**Polar metabolites of dry tomato seeds from a Solanum lycopersicum × S. pimpinellifolium recombinant inbred population**

Dry seeds from recombinant inbred lines of a cross between cultivated tomato and its wild relative Solanum pimpinellifolium were ground, and their polar metabolites were extracted with methanol and chloroform. The extracts were chemically derivatized and profiled by gas chromatography time-of-flight mass spectrometry. Each sample is a bulk of many seeds from one line, so each profile represents a single line.

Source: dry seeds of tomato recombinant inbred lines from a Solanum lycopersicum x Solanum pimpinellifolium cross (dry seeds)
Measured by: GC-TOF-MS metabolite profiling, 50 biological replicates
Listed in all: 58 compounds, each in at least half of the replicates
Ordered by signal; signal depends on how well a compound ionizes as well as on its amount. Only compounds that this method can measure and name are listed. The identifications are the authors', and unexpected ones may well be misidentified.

Sucrose
Phosphoric acid
Malic acid
Citric acid
Aspartic acid
Glutamic acid
Allantoin
myo-Inositol
Galactinol
Gluconic acid
Dihydrouracil
Methyl phosphate
Serine
Phenylalanine
Glyceric acid
Glycerol 3-phosphate
Alanine
Erythronic acid
Threonine
Tyrosine
Threonic acid
Valine
Hexonic acid
Proline
Lysine
2-Hydroxybutyric acid
Digalactosylglycerol
Guanosine
Isoleucine
Pentanoic acid
Glycolic acid
Salicylic acid
Pyroglutamic acid
Leucine
Quinic acid
Succinic acid
Galactonic acid
N-Acetylglutamic acid
Fructose
Tryptophan
Palmitic acid
Methylamine
Ethanolamine
Xylofuranose
Glycine
Oxalic acid
Serotonin
Shikimic acid
Methionine
Nicotinic acid
GABA
Parabanic acid
Hypotaurine or Urea
Benzoic acid
Fumaric acid
Glucose
Glucose 6-phosphate
Glucuronic acid

Galactinol and myo-inositol, the building blocks of the raffinose-family oligosaccharides that help seeds tolerate drying, rank fairly high, as does allantoin, a ureide that many seeds use to store nitrogen. Identities rest on spectral library matching, so some minor compounds are tentative.